## Arabidopsis thaliana UGT71C5, UDP-glycosyltransferase 71C5 [Q9FE68]

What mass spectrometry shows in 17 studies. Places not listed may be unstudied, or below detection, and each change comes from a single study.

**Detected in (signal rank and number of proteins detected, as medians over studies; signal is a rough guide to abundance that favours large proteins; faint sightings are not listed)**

- root [no. 1500 of 5700 (6 studies, 1300 to 2200)]
- leaf epidermis (Arabidopsis thaliana with Fusarium graminearum) [no. 1600 of 3600 (1 study)]
- leaf epidermis [no. 2100 of 3700 (1 study)]
- shoot [no. 2900 of 6100 (2 studies, 2100 to 3800)]
- seedling [no. 3100 of 5400 (6 studies, 2000 to 3700)]
- whole plant [no. 2900 of 4900 (3 studies, 2600 to 3100)]
- seed [no. 4600 of 7800 (1 study)]

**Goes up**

- carbon starvation vs control with carbon — Arabidopsis thaliana Col-0 plants — 1.7x (n=4)
- nitrogen starvation vs control with nitrogen — Arabidopsis thaliana Col-0 plants — 2.8x (n=4)
- carbon starvation vs control with carbon, in atg5 knockout — Arabidopsis thaliana plants — 1.8x (n=4)
- nitrogen starvation vs control with nitrogen, in atg5 knockout — Arabidopsis thaliana plants — 2.1x (n=4); this study has 3 more such comparisons

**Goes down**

- 150 mM NaCl for 2 days vs untreated, in Col-0 — seedlings of Arabidopsis thaliana Col-0 — 1.6x (n=3)